**MGAL_10B004180 (Thymosin beta) in Mytilus galloprovincialis**

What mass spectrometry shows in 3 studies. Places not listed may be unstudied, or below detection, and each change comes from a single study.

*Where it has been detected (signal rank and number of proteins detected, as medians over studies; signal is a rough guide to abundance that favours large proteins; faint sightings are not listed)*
hemocytes — rank 7 of 1100 (1 study)
gill — rank 600 of 3600 (1 study)
oocytes — rank 730 of 2700 (1 study)